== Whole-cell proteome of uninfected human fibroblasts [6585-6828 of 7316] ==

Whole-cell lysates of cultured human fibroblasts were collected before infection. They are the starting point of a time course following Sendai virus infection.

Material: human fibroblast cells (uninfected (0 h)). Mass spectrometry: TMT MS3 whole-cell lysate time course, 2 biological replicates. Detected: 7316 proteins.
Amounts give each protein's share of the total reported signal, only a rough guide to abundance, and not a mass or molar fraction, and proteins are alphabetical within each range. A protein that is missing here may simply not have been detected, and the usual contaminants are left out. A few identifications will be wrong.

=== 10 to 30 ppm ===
ACAD10 – Acyl-CoA dehydrogenase family member 10
ADGRE2 – Adhesion G protein-coupled receptor E2
AGAP3 – Arf-GAP with GTPase, ANK repeat and PH domain-containing protein 3
AK4 – Adenylate kinase 4, mitochondrial
AKAP7 – A-kinase anchor protein 7 isoform gamma
AKR1B10 – Aldo-keto reductase family 1 member B10
AKR1C3 – Aldo-keto reductase family 1 member C3
ALDH3B1 – Aldehyde dehydrogenase family 3 member B1
ANKRD27 – Ankyrin repeat domain-containing protein 27
APBA3 – Amyloid-beta A4 precursor protein-binding family A member 3
ARPP19 – cAMP-regulated phosphoprotein 19
ATAD2B – ATPase family AAA domain-containing protein 2B
ATG101 – Autophagy-related protein 101
ATG4A – Cysteine protease ATG4A
ATXN1L – Ataxin-1-like
B4GALT7 – Beta-1,4-galactosyltransferase 7
BAG1 – BAG family molecular chaperone regulator 1
BCAS4 – Breast carcinoma-amplified sequence 4
BCKDK – Branched-chain alpha-ketoacid dehydrogenase kinase
BCL9 – B-cell CLL/lymphoma 9 protein
BLOC1S4 – Biogenesis of lysosome-related organelles complex 1 subunit 4
BRI3BP – BRI3-binding protein
C1QTNF3 – Complement C1q tumor necrosis factor-related protein 3
CAMLG – Guided entry of tail-anchored proteins factor CAMLG
CBARP – Voltage-dependent calcium channel beta subunit-associated regulatory protein
CCDC117 – Coiled-coil domain-containing protein 117
CCDC28A – Coiled-coil domain-containing protein 28A
CCDC61 – Centrosomal protein CCDC61
CCDC77 – Coiled-coil domain-containing protein 77
CDIPT – CDP-diacylglycerol--inositol 3-phosphatidyltransferase
CENPT – Centromere protein T
CHCHD5 – Coiled-coil-helix-coiled-coil-helix domain-containing protein 5
CHKA – Choline kinase alpha
CHN1 – N-chimaerin
CHRAC1 – Chromatin accessibility complex protein 1
CKS2 – Cyclin-dependent kinases regulatory subunit 2
CLIC3 – Chloride intracellular channel protein 3
CLK3 – Dual specificity protein kinase CLK3
CNKSR3 – Connector enhancer of kinase suppressor of ras 3
COL13A1 – Collagen alpha-1(XIII) chain
COQ8B – Atypical kinase COQ8B, mitochondrial
COX20 – Cytochrome c oxidase assembly protein COX20, mitochondrial
COX7A2L – Cytochrome c oxidase subunit 7A2-like, mitochondrial
CPNE7 – Copine-7
CPTP – Ceramide-1-phosphate transfer protein
CPZ – Carboxypeptidase Z
CRADD – Death domain-containing protein CRADD
CRISPLD2 – Cysteine-rich secretory protein LCCL domain-containing 2
CTSO – Cathepsin O
CYTH1 – Cytohesin-1
DCAF11 – DDB1- and CUL4-associated factor 11
DGKB – Diacylglycerol kinase beta
DGKE – Diacylglycerol kinase epsilon
DMWD – Dystrophia myotonica WD repeat-containing protein
DNAAF9 – Dynein axonemal assembly factor 9
DOLPP1 – Dolichyldiphosphatase 1
DSCC1 – Sister chromatid cohesion protein DCC1
DSN1 – Kinetochore-associated protein DSN1 homolog
DTWD1 – tRNA-uridine aminocarboxypropyltransferase 1
DYNC2I2 – Cytoplasmic dynein 2 intermediate chain 2
EAPP – E2F-associated phosphoprotein
EFCAB7 – EF-hand calcium-binding domain-containing protein 7
EIF2AK3 – Eukaryotic translation initiation factor 2-alpha kinase 3
ENGASE – Cytosolic endo-beta-N-acetylglucosaminidase
ESPL1 – Separin
ETAA1 – Ewing's tumor-associated antigen 1
EVL – Ena/VASP-like protein
FAM193B – Protein FAM193B
FAM20A – Pseudokinase FAM20A
FAM210A – Protein FAM210A
FAM32A – Protein FAM32A
FAM3A – Protein FAM3A
FLCN – Folliculin
FLYWCH1 – FLYWCH-type zinc finger-containing protein 1
FOXJ2 – Forkhead box protein J2
GALNT3 – Polypeptide N-acetylgalactosaminyltransferase 3
GALT – Galactose-1-phosphate uridylyltransferase
GBP4 – Guanylate-binding protein 4
GET1 – Guided entry of tail-anchored proteins factor 1
GMNN – Geminin
GNB5 – Guanine nucleotide-binding protein subunit beta-5
GPBP1 – Vasculin
GPN3 – GPN-loop GTPase 3
GPR180 – Integral membrane protein GPR180
GTF2A2 – Transcription initiation factor IIA subunit 2
GTF2H3 – General transcription factor IIH subunit 3
GTPBP3 – 5-taurinomethyluridine-[tRNA] synthase subunit GTPB3, mitochondrial
HEXIM2 – Protein HEXIM2
HSD17B2 – 17-beta-hydroxysteroid dehydrogenase type 2
HYI – Putative hydroxypyruvate isomerase
IFFO2 – Intermediate filament family orphan 2
IFI44 – Interferon-induced protein 44
IGF2 – Insulin-like growth factor 2
ING2 – Inhibitor of growth protein 2
ISOC2 – Isochorismatase domain-containing protein 2
ITM2B – Integral membrane protein 2B
ITPKB – Inositol-trisphosphate 3-kinase B
KAZN – Kazrin
KBTBD4 – Kelch repeat and BTB domain-containing protein 4
KIAA0319L – Dyslexia-associated protein KIAA0319-like protein
KLF16 – Krueppel-like factor 16
KLHDC3 – Kelch domain-containing protein 3
KTI12 – Protein KTI12 homolog
KXD1 – KxDL motif-containing protein 1
KYAT1 – Kynurenine--oxoglutarate transaminase 1
LAGE3 – EKC/KEOPS complex subunit LAGE3
LGALS3BP – Galectin-3-binding protein
LMF1 – Lipase maturation factor 1
LMTK2 – Serine/threonine-protein kinase LMTK2
LRIG3 – Leucine-rich repeats and immunoglobulin-like domains protein 3
LRRC1 – Leucine-rich repeat-containing protein 1
MAF1 – Repressor of RNA polymerase III transcription MAF1 homolog
MARCHF7 – E3 ubiquitin-protein ligase MARCHF7
MARVELD1 – MARVEL domain-containing protein 1
MCL1 – Induced myeloid leukemia cell differentiation protein Mcl-1
MED13 – Mediator of RNA polymerase II transcription subunit 13
MGST3 – Glutathione S-transferase 3, mitochondrial
MID1IP1 – Mid1-interacting protein 1
MITF – Microphthalmia-associated transcription factor
MKRN1 – E3 ubiquitin-protein ligase makorin-1
MND1 – Meiotic nuclear division protein 1 homolog
MON1B – Vacuolar fusion protein MON1 homolog B
MPP7 – MAGUK p55 subfamily member 7
MRGPRF – Mas-related G-protein coupled receptor member F
MRPL18 – Large ribosomal subunit protein uL18m
MRPL50 – Large ribosomal subunit protein mL50
MRPS25 – Small ribosomal subunit protein mS25
MRTFA – Myocardin-related transcription factor A
MTERF3 – Transcription termination factor 3, mitochondrial
MTFR1 – Mitochondrial fission regulator 1
MZT1 – Mitotic-spindle organizing protein 1
N4BP2 – NEDD4-binding protein 2
NAA20 – N-alpha-acetyltransferase 20
NABP2 – SOSS complex subunit B1
NCOA2 – Nuclear receptor coactivator 2
NDUFB4 – NADH dehydrogenase [ubiquinone] 1 beta subcomplex subunit 4
NHEJ1 – Non-homologous end-joining factor 1
NKAPD1 – Uncharacterized protein NKAPD1
NME4 – Nucleoside diphosphate kinase, mitochondrial
NSUN6 – tRNA (cytosine(72)-C(5))-methyltransferase NSUN6
NUAK1 – NUAK family SNF1-like kinase 1
NUDT19 – Acyl-coenzyme A diphosphatase NUDT19
NUS1 – Dehydrodolichyl diphosphate synthase complex subunit NUS1
OAS1 – 2'-5'-oligoadenylate synthase 1
OCIAD2 – OCIA domain-containing protein 2
OGFOD2 – 2-oxoglutarate and iron-dependent oxygenase domain-containing protein 2
OGN – Mimecan
OPLAH – 5-oxoprolinase
PAN3 – PAN2-PAN3 deadenylation complex subunit PAN3
PANK2 – Pantothenate kinase 2, mitochondrial
PAPOLG – Poly(A) polymerase gamma
PBX1 – Pre-B-cell leukemia transcription factor 1
PCBD1 – Pterin-4-alpha-carbinolamine dehydratase
PCDHGA10 – Protocadherin gamma-A10
PEDS1 – Plasmanylethanolamine desaturase 1
PEX1 – Peroxisomal ATPase PEX1
PFKFB2 – 6-phosphofructo-2-kinase/fructose-2,6-bisphosphatase 2
PHF19 – PHD finger protein 19
PIAS4 – E3 SUMO-protein ligase PIAS4
PIK3CB – Phosphatidylinositol 4,5-bisphosphate 3-kinase catalytic subunit beta isoform
PLAC9 – Placenta-specific protein 9
PLCL2 – Inactive phospholipase C-like protein 2
PLEKHA6 – Pleckstrin homology domain-containing family A member 6
PNMA2 – Paraneoplastic antigen Ma2
POU2F2 – POU domain, class 2, transcription factor 2
PPP1R11 – E3 ubiquitin-protein ligase PPP1R11
PPP1R12B – Protein phosphatase 1 regulatory subunit 12B
PRPS1L1 – Ribose-phosphate pyrophosphokinase 3
PRR16 – Protein Largen
PSMG3 – Proteasome assembly chaperone 3
PYGO2 – Pygopus homolog 2
PYROXD1 – Pyridine nucleotide-disulfide oxidoreductase domain-containing protein 1
RAC2 – Ras-related C3 botulinum toxin substrate 2
RAD9A – Cell cycle checkpoint control protein RAD9A
RALGAPB – Ral GTPase-activating protein subunit beta
RASGRF2 – Ras-specific guanine nucleotide-releasing factor 2
RASSF3 – Ras association domain-containing protein 3
RFXAP – Regulatory factor X-associated protein
RGL2 – Ral guanine nucleotide dissociation stimulator-like 2
RIOK1 – Serine/threonine-protein kinase RIO1
RIOX1 – Ribosomal oxygenase 1
RNF216 – E3 ubiquitin-protein ligase RNF216
RRN3 – RNA polymerase I-specific transcription initiation factor RRN3
SDHAF4 – Succinate dehydrogenase assembly factor 4, mitochondrial
SEMA3D – Semaphorin-3D
SEPHS2 – Selenide, water dikinase 2
SFMBT1 – Scm-like with four MBT domains protein 1
SGSM3 – Small G protein signaling modulator 3
SH2B1 – SH2B adapter protein 1
SIPA1L2 – Signal-induced proliferation-associated 1-like protein 2
SIRT6 – NAD-dependent protein deacylase sirtuin-6
SLC22A4 – Solute carrier family 22 member 4
SLC23A2 – Solute carrier family 23 member 2
SLC25A10 – Mitochondrial dicarboxylate carrier
SLC25A15 – Mitochondrial ornithine transporter 1
SLC6A9 – Sodium- and chloride-dependent glycine transporter 1
SMUG1 – Single-strand selective monofunctional uracil DNA glycosylase
SNX11 – Sorting nexin-11
SNX31 – Sorting nexin-31
SP2 – Transcription factor Sp2
SPINDOC – Spindlin interactor and repressor of chromatin-binding protein
STXBP2 – Syntaxin-binding protein 2
SULT1A3 – Sulfotransferase 1A3
SVEP1 – Sushi, von Willebrand factor type A, EGF and pentraxin domain-containing protein 1
SYNGR1 – Synaptogyrin-1
SZT2 – KICSTOR complex protein SZT2
TAB3 – TGF-beta-activated kinase 1 and MAP3K7-binding protein 3
TADA1 – Transcriptional adapter 1
TADA2B – Transcriptional adapter 2-beta
TCEAL7 – Transcription elongation factor A protein-like 7
TFPI2 – Tissue factor pathway inhibitor 2
TMED8 – Protein TMED8
TMEM33 – Transmembrane protein 33
TMEM41B – Transmembrane protein 41B
TMUB1 – Transmembrane and ubiquitin-like domain-containing protein 1
TPRKB – EKC/KEOPS complex subunit TPRKB
TRHDE – Thyrotropin-releasing hormone-degrading ectoenzyme
TRIM13 – E3 ubiquitin-protein ligase TRIM13
TRIM55 – Tripartite motif-containing protein 55
TSEN54 – tRNA-splicing endonuclease subunit Sen54
TYK2 – Non-receptor tyrosine-protein kinase TYK2
TYW5 – tRNA wybutosine-synthesizing protein 5
UBAC1 – Ubiquitin-associated domain-containing protein 1
UBE2J2 – Ubiquitin-conjugating enzyme E2 J2
UBN2 – Ubinuclein-2
UBTD2 – Ubiquitin domain-containing protein 2
UXS1 – UDP-glucuronic acid decarboxylase 1
VPS13D – Intermembrane lipid transfer protein VPS13D
WDR35 – WD repeat-containing protein 35
YRDC – Threonylcarbamoyl-AMP synthase
ZBED6 – Zinc finger BED domain-containing protein 6
ZCCHC9 – Zinc finger CCHC domain-containing protein 9
ZDHHC2 – Palmitoyltransferase ZDHHC2
ZMAT3 – Zinc finger matrin-type protein 3
ZNF106 – Zinc finger protein 106
ZNF22 – Zinc finger protein 22
ZNF275 – Zinc finger protein 275
ZNF280C – Zinc finger protein 280C
ZNF394 – Zinc finger protein 394
ZNF516 – Zinc finger protein 516
ZNF580 – Zinc finger protein 580
ZNF593 – Zinc finger protein 593
ZNF706 – Zinc finger protein 706
ZZZ3 – ZZ-type zinc finger-containing protein 3